Mus musculus Oplah 5-oxoprolinase

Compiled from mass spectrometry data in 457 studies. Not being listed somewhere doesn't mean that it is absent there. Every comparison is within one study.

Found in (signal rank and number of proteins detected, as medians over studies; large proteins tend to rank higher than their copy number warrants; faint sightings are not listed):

* alveolar type 2 cells: rank 320 of 3700 (1 study)
* type II pneumocytes: rank 230 of 1600 (1 study)
* reprogrammed hepatocytes: rank 360 of 3800 (1 study)
* gonadal adipose tissue: rank 520 of 6400 (1 study)
* cortical astrocytes: rank 550 of 6500 (1 study)
* kidney (Mus musculus with Mouse kidney parvovirus): rank 330 of 2100 (1 study)
* diaphragm: rank 620 of 6100 (1 study)
* cortical thymic epithelial cells: rank 430 of 2900 (1 study)
* triceps brachii muscle: rank 360 of 2000 (1 study)
* kidney: rank 580 of 4800 (28 studies, middle half 400 to 750)
* subcutaneous adipose tissue: rank 690 of 6200 (2 studies, 660 to 720)
* brown adipose tissue: rank 550 of 3800 (12 studies, middle half 430 to 710)
* pericytes: rank 640 of 5000 (1 study)
* sperm: rank 600 of 4200 (3 studies, 490 to 1200)
* liver: rank 640 of 4600 (92 studies, middle half 410 to 910)
* rectus femoris muscle: rank 490 of 2700 (1 study)
* muscle: rank 560 of 3500 (3 studies, 520 to 840)
* glomeruli: rank 990 of 9700 (1 study)
* muscle-tendon junction: rank 590 of 3400 (1 study)
* cortical cultures: rank 660 of 4200 (1 study)
* soleus muscle: rank 610 of 3500 (8 studies, middle half 480 to 1100)
* subcutaneous white adipose tissue: rank 840 of 6100 (3 studies, 460 to 1600)
* forebrain: rank 960 of 7600 (1 study)
* heart infarct border zone: rank 600 of 2900 (1 study)
* hepatocytes: rank 710 of 3900 (5 studies, 410 to 3200)
* adipose tissue: rank 920 of 6500 (1 study)
* hippocampal slice culture: rank 500 of 1800 (1 study)
* kidney cortex: rank 500 of 1700 (2 studies, 400 to 600)
* cortical cultures (Mus musculus with Human alphaherpesvirus 1): rank 780 of 4100 (1 study)
* proximal colon: rank 940 of 5900 (1 study)
* distal colon: rank 980 of 6000 (1 study)
* right atrium: rank 940 of 5500 (2 studies, 780 to 1100)
* lung fibroblasts: rank 1200 of 7100 (1 study)
* lens fiber cells: rank 670 of 2300 (1 study)
* left atrium: rank 1000 of 5300 (2 studies, 880 to 1200)
* kidney tubules: rank 1100 of 6100 (2 studies, 990 to 1200)
* epididymal white adipose tissue: rank 980 of 4800 (5 studies, 740 to 2000)
* thalamus: rank 1300 of 8800 (1 study)
* visceral adipose tissue: rank 1100 of 6300 (2 studies, 1000 to 1200)
* heart left ventricle: rank 1000 of 4600 (4 studies, 320 to 1300)
* paw skin: rank 1300 of 6900 (2 studies, 1200 to 1300)
* thoracic aorta: rank 1400 of 7900 (1 study)
* cardiomyocytes: rank 990 of 3900 (2 studies, 780 to 1200)
* cortico-hippocampal neurons: rank 990 of 3800 (1 study)
* nucleus pulposus: rank 1100 of 4300 (1 study)
* left ventricle: rank 1100 of 4700 (6 studies, 440 to 1400)
* skeletal muscle: rank 950 of 3300 (15 studies, middle half 560 to 1100)
* tendon: rank 1000 of 3600 (1 study)
* heart: rank 1100 of 3900 (29 studies, middle half 830 to 1400)
* quadriceps muscle: rank 970 of 3100 (3 studies, 590 to 1800)
* tibialis anterior muscle: rank 780 of 2000 (3 studies, 700 to 1600)
* extensor digitorum longus muscle: rank 1000 of 3400 (2 studies, 580 to 1500)
* ileum: rank 1400 of 6100 (1 study)
* primary hepatocytes: rank 1300 of 4900 (2 studies, 830 to 1700)
* right ventricle: rank 1300 of 4800 (4 studies, 860 to 1400)
* neural retina: rank 1400 of 6200 (2 studies, 920 to 1900)
* gastrocnemius muscle: rank 1000 of 3100 (6 studies, 580 to 1200)
* midbrain: rank 1300 of 5100 (1 study)
* flexor digitorum brevis muscle: rank 760 of 1700 (1 study)
* astrocytes: rank 1500 of 6800 (2 studies, 1200 to 1800)
* testis: rank 1400 of 5200 (9 studies, middle half 1100 to 1600)
* abscess interface (Mus musculus with Staphylococcus aureus): rank 910 of 2200 (1 study)
* Hepa 1-6 cells: rank 1700 of 7800 (1 study)
* glomerulus: rank 1400 of 5100 (4 studies, 970 to 2700)
* lung: rank 1500 of 5800 (17 studies, middle half 940 to 1800)
* submandibular gland: rank 1300 of 3900 (1 study)
* corpus callosum: rank 1500 of 5100 (2 studies, 1400 to 1500)
* aorta: rank 1300 of 4000 (4 studies, 490 to 1500)
* brain: rank 1600 of 5600 (36 studies, middle half 1200 to 2100)
* prefrontal cortex: rank 1700 of 5600 (4 studies, 1100 to 1900)
* retina: rank 1500 of 4500 (12 studies, middle half 880 to 2000)
* cerebral cortex: rank 1800 of 6300 (11 studies, middle half 1400 to 2600)
* cortical GFP-negative cells: rank 1600 of 4700 (1 study)
* large intestine: rank 2000 of 7300 (1 study)
* urine: rank 1000 of 2000 (1 study)
* cerebellum: rank 1800 of 6000 (7 studies, 600 to 2500)
* gonadal white adipocytes: rank 2100 of 7600 (1 study)
* cardiac outflow tract: rank 1900 of 6200 (1 study)
* brain endothelial cells: rank 1700 of 4900 (4 studies, 1100 to 2100)
* dorsal root ganglion: rank 2100 of 7900 (3 studies, 1500 to 3100)
* ovary: rank 2000 of 6900 (2 studies, 1200 to 2800)
* podocytes: rank 1800 of 5500 (2 studies, 960 to 2600)
* lung tumor: rank 1800 of 5500 (1 study)
* MH22a cells: rank 1900 of 6300 (1 study)
* thymus: rank 2200 of 7900 (2 studies, 2000 to 2400)
* stomach: rank 2200 of 7700 (3 studies, 1500 to 3000)
* kidney glomerulus: rank 2300 of 8800 (1 study)
* skin: rank 1300 of 2600 (3 studies, 1100 to 1400)
* spermatocytes: rank 2200 of 7000 (1 study)
* colon (Mus musculus with Citrobacter rodentium): rank 1800 of 4700 (1 study)
* dentate gyrus: rank 1600 of 3800 (2 studies, 1400 to 1800)
* iKras PDAC cells: rank 1900 of 5100 (1 study)
* intestine: rank 1800 of 4500 (3 studies, 1600 to 3700)
* sciatic nerve: rank 2000 of 5500 (6 studies, 950 to 2400)
* suprachiasmatic nucleus: rank 1000 of 1500 (1 study)
* hippocampus: rank 1900 of 4900 (30 studies, middle half 1400 to 2200)
* skeletal muscle fibers: rank 1200 of 1800 (1 study)
* dentate gyrus granule cell layer: rank 1700 of 3700 (1 study)
* pancreas: rank 2300 of 7000 (3 studies, 710 to 2700)
* cerebrospinal fluid: rank 1500 of 2800 (1 study)
* hippocampal neurons: rank 2400 of 7300 (2 studies, 2000 to 2800)
* spermatogonia: rank 2200 of 5900 (2 studies, 1600 to 2800)
* sublingual gland: rank 1800 of 3900 (1 study)
* hypothalamus: rank 2300 of 6200 (6 studies, 1000 to 3600)
* colon epithelial cells: rank 2600 of 7300 (2 studies, 1700 to 3500)
* olfactory bulb: rank 2200 of 5200 (2 studies, 1700 to 2700)
* forepaw: rank 1800 of 3500 (1 study)
* nucleus accumbens: rank 2300 of 5400 (1 study)
* cecum: rank 2000 of 4200 (1 study)
* ventral tegmental area: rank 1800 of 3200 (1 study)
* peripheral nerve: rank 1700 of 2900 (1 study)
* mesangial cells: rank 1900 of 3500 (1 study)
* cortex: rank 2300 of 5400 (2 studies, 2300 to 2400)
* kidney abscess (Mus musculus with Staphylococcus aureus): rank 1400 of 2100 (1 study)
* round spermatids: rank 2500 of 6100 (2 studies, 2200 to 2700)
* striatum: rank 2400 of 5700 (7 studies, 1200 to 3400)
* hippocampal CA pyramidal cell layer: rank 2000 of 3800 (1 study)
* NSC-34 cells: rank 2600 of 6300 (1 study)
* colon: rank 2300 of 4800 (7 studies, 850 to 4300)
* granulosa cells: rank 1900 of 3200 (1 study)
* back skin: rank 2000 of 3600 (1 study)
* cultured microglia: rank 2900 of 7000 (1 study)
* spinal cord: rank 2500 of 5400 (2 studies, 2100 to 3000)
* spinal cord stem cell cultures: rank 2500 of 4900 (1 study)
* circle of Willis: rank 2300 of 4000 (1 study)
* spinal cord macrophages: rank 3300 of 8400 (1 study)
* liver sinusoidal endothelial cells: rank 3000 of 6500 (1 study)
* bone marrow: rank 3200 of 7600 (2 studies, 2700 to 3800)
* spleen: rank 3400 of 8300 (5 studies, 2000 to 6300)
* jejunum: rank 3300 of 7600 (2 studies, 2100 to 4500)
* small intestine: rank 3000 of 6000 (2 studies, 2600 to 3400)
* intestinal crypts: rank 2500 of 4100 (1 study)
* hippocampal graft (Homo sapiens with Mus musculus): rank 3600 of 7600 (1 study)
* embryonic stem cells: rank 3500 of 7200 (3 studies, 2000 to 3700)
* forebrain excitatory neurons: rank 2900 of 4700 (1 study)
* muscle stem cells: rank 3300 of 5900 (2 studies, 2100 to 4600)
* microglia: rank 3400 of 6200 (7 studies, 2000 to 3800)
* mini-oocytes: rank 3400 of 6000 (1 study)
* gastric epithelial cells: rank 3000 of 4400 (1 study)
* neuroblastoma tumor: rank 4200 of 8200 (2 studies, 3000 to 5300)
* calvarial osteoblasts: rank 3300 of 4800 (1 study)
* splenic red pulp macrophages: rank 3800 of 6400 (1 study)
* cortical neurons: rank 3700 of 5800 (4 studies, 2300 to 4300)
* AML12 cells: rank 3700 of 5800 (2 studies, 2500 to 4900)
* small intestine epithelium: rank 3400 of 4900 (1 study)
* CGR8 cells: rank 3800 of 6000 (1 study)
* mammary xenograft tumor (Homo sapiens with Mus musculus): rank 4500 of 8100 (1 study)
* pancreatic epithelial cells: rank 3700 of 5400 (1 study)
* pluripotent stem cells: rank 4300 of 7000 (1 study)
* intestinal epithelial cells: rank 4400 of 7300 (1 study)
* pancreatic islets: rank 4900 of 8500 (2 studies, 4100 to 5700)
* embryonic fibroblasts: rank 4900 of 8000 (6 studies, 1800 to 5700)
* tenocytes: rank 4300 of 6200 (1 study)
* fibroblasts: rank 4900 of 7900 (1 study)
* primary neurons: rank 5800 of 9200 (1 study)
* hepatoma cells: rank 5700 of 8600 (1 study)

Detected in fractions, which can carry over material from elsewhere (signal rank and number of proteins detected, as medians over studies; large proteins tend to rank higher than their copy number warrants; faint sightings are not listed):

* liver, post-nuclear supernatant: rank 150 of 3800 (1 study)
* liver, extracellular vesicles: rank 140 of 1400 (1 study)
* skeletal muscle, cytosol: rank 180 of 1500 (1 study)
* gastrocnemius muscle, soluble fraction: rank 350 of 4300 (1 study)
* liver, cytoplasm: rank 490 of 6600 (1 study)
* liver, nuclear extract: rank 680 of 6500 (1 study)
* heart, membranes: rank 690 of 4900 (1 study)
* reprogrammed hepatocytes, culture medium: rank 410 of 1700 (1 study)
* heart left ventricle, soluble fraction: rank 640 of 3800 (1 study)
* hippocampus, cytosol: rank 960 of 7800 (1 study)
* lung, extracellular vesicles: rank 740 of 3600 (1 study)
* cerebral cortex, cytosol: rank 1100 of 8200 (1 study)
* kidney, nuclear extract: rank 1100 of 7200 (1 study)
* liver, pericentric heterochromatin: rank 640 of 2100 (1 study)
* retina, membranes: rank 920 of 4200 (1 study)
* cerebral cortex, synaptoneurosomes: rank 1400 of 8600 (1 study)
* liver, membranes: rank 910 of 3500 (1 study)
* gonadal white adipocytes, culture medium: rank 1300 of 6900 (1 study)
* cerebral cortex, synaptosomes: rank 1600 of 8100 (1 study)
* brain and spinal cord, myelin: rank 1300 of 4400 (1 study)
* lung, nuclear extract: rank 1800 of 7400 (1 study)
* hippocampus, synaptosomes: rank 2000 of 8100 (1 study)

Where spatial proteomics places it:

* cytosol: kidney, liver, tibialis anterior muscle

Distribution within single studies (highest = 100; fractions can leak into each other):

* podocytes 100, mesangial cells 29, glomerular endothelial cells 14
* kidney 100, liver 92, brain 33
* kidney 100, lung 3
* skeletal muscle 100, muscle-tendon junction 73, tendon 37
* cultured microglia 100, microglia 55, BV-2 cells 2
* kidney 100, liver 95, brain 34
* subcutaneous white adipose tissue 100, gonadal adipose tissue 90, kidney 70, skeletal muscle 64, down to bone marrow 6
* paw skin 100, sciatic nerve 90, dorsal root ganglion 53, dorsal spinal cord 30
* cerebellum 100, septum 78, hippocampus 74, striatum 72, down to olfactory bulb 47

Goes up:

* trametinib plus nintedanib (3 days) vs untreated [secreted proteins in concentrated culture supernatant of mouse 9091 pancreatic cancer cells]: 35x (n=3)
* trametinib plus nintedanib (7 days) vs untreated [secreted proteins in concentrated culture supernatant of mouse 9091 pancreatic cancer cells]: 39x (n=3)
* 4 weeks vs 1 week of age [brain of C57BL/6J mice]: 2.1x (n=9)
* germ-free vs conventional microbiota [cecum of adult female C57BL/6J mice]: 1.9x (n=7)
* 4 weeks vs 1 week of age [kidney of C57BL/6J mice]: 3.3x (n=10)
* hepatocyte-specific HyD-LIR-Venus expression (Alb-Cre) vs HyD-LIR flox/flox control without Cre [livers of 5-week-old HyD-LIR flox/flox mice]: 1.4x
* 4 weeks vs 1 week of age [liver of C57BL/6J mice]: 3.8x (n=10)
* lanifibranor (30 mg/kg, 21 days) vs vehicle [liver of female Lal-/- (lysosomal acid lipase-deficient) mice]: 2x (n=4)
* hepatocyte-specific Atg7 knockout vs control [cytoplasmic fraction of livers from 3-month-old C57BL/6 mice]: 1.6x
* 450 mOsm/l medium vs 350 mOsm/l control, both at 37 °C [quiescent primary lung fibroblasts from mice, grown to confluence in culture]: 1.3x (n=2)
* 4F mini-oocytes (day 21) vs in vivo fully grown oocytes [oocyte-like cells (mini-oocytes) induced in culture from mouse embryonic stem cells vs fully grown oocytes collected from ovaries of mice]: 3.8x (n=3)
* 8F mini-oocytes (day 21) vs in vivo fully grown oocytes [oocyte-like cells (mini-oocytes) induced in culture from mouse embryonic stem cells vs fully grown oocytes collected from ovaries of mice]: 4.9x (n=3)
* beta-cell Vps41 knockout vs floxed control [pancreatic islets of female mice]: 2x (n=3)
* 14-week-old vs 4-week-old females [paw skin (dermis and epidermis) of C57BL/6J mice]: 1.5x (n=4)
* AdipoR1 knockout vs wild type [neural retina of mice]: 1.9x (n=6)
* Rho P23H/WT retinitis pigmentosa model vs wild type [retinas of adult C57BL/6J mice]: 1.5x (n=8)
* rd10 retinal degeneration vs wild type, both dark-reared [retina of dark-reared C57BL/6J mice at about postnatal day 37]: 1.8x (n=4)
* round spermatids vs late diplotene spermatocytes [sorted male germ cells from mouse testis]: 2.6x (n=3)
* cold (5 °C) vs thermoneutral (30 °C), 3 weeks [subcutaneous white adipose tissue of male C57BL/6J mice]: 2.1x (n=5)

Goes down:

* wild-type C. rodentium-attached cells (6 dpi) vs uninfected [EpCAM+ colonic epithelial cells sorted from distal colon of C57BL/6 mice]: 5.6x (n=3)
* CRM12 C. rodentium-attached cells (6 dpi) vs uninfected [EpCAM+ colonic epithelial cells sorted from distal colon of C57BL/6 mice]: 4.3x (n=3)
* 8 weeks high-fat diet vs 8 weeks regular chow [epididymal visceral white adipose tissue of mice]: 4.4x (n=5)
* 4 weeks high-fat diet then 4 weeks chow vs 8 weeks regular chow [epididymal visceral white adipose tissue of mice]: 4.1x (n=5)
* COX10 knockout vs wild type [gastrocnemius muscle of adult male mice]: 3x (n=3)
* medium from Atg7 knockout adipocytes vs medium from wild type adipocytes, both on high-fat diet [medium conditioned for 24 h by gonadal white adipose tissue adipocytes from high-fat-diet-fed mice]: 2.7x (n=4)
* heterozygous Chchd10 mutant knock-in vs wild type [heart tissue of mice]: 1.5x (n=4)
* Sindbis-eGFP vector (72 h) vs PBS injection [organotypic hippocampal slice cultures from C57BL/6 mouse pups]: 1.9x (n=6)
* Kras G12D induction (doxycycline 24 h) vs uninduced [organic phase (non-RNA-bound) protein fraction (OOPS) of mouse iKras pancreatic ductal adenocarcinoma cells]: 1.9x (n=8)
* wild-type Citrobacter rodentium infection vs uninfected [intestinal epithelial cells isolated from the colon of mice]: 2.7x (n=2)
* unilateral ureteral obstruction vs sham operation [kidney of adult mice]: 2.9x (n=5)
* MYC-driven hepatocellular carcinoma (MYC on) vs normal liver (MYC off) [liver of LAP-tTA/tetO-MYC mice]: 3.1x (n=9)
* hepatocyte Tsc1 knockout with RagA GTP vs wild type [livers of adult female mice after 24 h fasting]: 1.5x (n=4)
* p62 T352A knock-in vs p62 wild type, both with hepatocyte Atg7 knockout [cytoplasmic fraction of livers from 3-month-old C57BL/6 mice]: 1.6x
* Pkp2 conditional knockout vs control [right ventricle of mice]: 1.6x (n=5)
* imiquimod with vehicle gel vs vehicle gel only [back skin of adult mice]: 1.8x (n=6)
* hypergravity (3 g) vs normal gravity (1 g) [soleus muscle of adult male C57BL/6J mice]: 1.8x (n=5)
* zygotene vs leptotene spermatocytes [sorted male germ cells from mouse testis]: 1.7x (n=3)
* smooth muscle-specific LRP1 knockout vs wild type [superior mesenteric artery of 14-week-old mice]: quantified only in wild type (n=4)
* proximal tubule megalin deletion vs Cre-negative control, before cardiac arrest and CPR [24 h urine collections from adult LRP2(fl/fl);apoE-Cre mice]: 2.6x (n=2)
* high-fat diet in low responders vs control diet [visceral white adipose tissue of adult male C57BL/6 mice]: 1.8x (n=6)

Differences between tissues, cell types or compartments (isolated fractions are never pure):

* abscess interface vs cortex, 10 days post infection [Mus musculus]: 14x lower (n=2)
* dorsal spinal cord vs dorsal root ganglia [Mus musculus]: 1.7x lower (n=6)
* kidney vs brain [Mus musculus]: 3x higher (n=2)
* kidney vs brain [Mus musculus]: 2.9x higher (n=2)
* kidney vs liver, ZT4 [Mus musculus nuclear extract]: 1.7x lower (n=3)
* abscess vs cortex, 4 days post infection [Mus musculus]: 3.1x lower (n=3)
* abscess vs cortex, 10 days post infection [Mus musculus]: 12x lower (n=2)
* liver vs brain [Mus musculus]: 2.8x higher (n=2)
* liver vs brain [Mus musculus]: 2.7x higher (n=2)
* lung vs kidney [Mus musculus]: 28x lower (n=3)
* lung vs liver, ZT7 [Mus musculus nuclear extract]: 3.9x lower (n=3)
* lung vs liver, ZT10 [Mus musculus nuclear extract]: 8.3x lower (n=3)
* mesangial cells vs endothelial cells [Mus musculus]: 2.1x higher (n=5)
* podocytes vs endothelial cells [Mus musculus]: 7.4x higher (n=5)
* outer nuclear layer vs photoreceptor segments, in control mice [Mus musculus]: 4.6x higher (n=6)
* tendon vs central muscle [soleus muscle of mice, dissected into parts]: 2.6x lower (n=4)
* tendon vs muscle-tendon junction [soleus muscle of mice, dissected into parts]: 2.1x lower (n=4)